Pentose 5-phosphate

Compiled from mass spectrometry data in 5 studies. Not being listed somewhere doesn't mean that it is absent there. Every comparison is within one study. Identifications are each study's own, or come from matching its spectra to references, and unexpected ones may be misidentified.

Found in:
- larva (Danio rerio) [1 study]
- HOG cells (Homo sapiens) [1 study]
- neutrophils (Homo sapiens) [1 study]
- red blood cells (Homo sapiens) [1 study]
- red blood cells (Homo sapiens with Babesia divergens) [1 study]
- adult female worms (Schistosoma mansoni) [1 study]

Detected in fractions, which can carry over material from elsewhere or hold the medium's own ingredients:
- erythrocyte culture medium, culture medium (Homo sapiens) [1 study]
- erythrocyte culture medium, culture medium (Homo sapiens with Babesia divergens) [1 study]

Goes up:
- ascorbate vs no ascorbate (24 h) [unpaired adult female Schistosoma mansoni worms cultured in vitro]: 1.8× (n=5)
- Babesia divergens infection vs uninfected [culture supernatant of human A+ erythrocyte cultures]: 4.2× (n=5)

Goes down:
- BAY 2402234 vs DMSO, in IDH1 R132H cells [human HOG oligodendroglioma cells expressing IDH1 R132H]: 1.5× (n=8)
- Babesia divergens infection vs uninfected [human A+ erythrocyte cultures (pellets)]: 4.2× (n=4)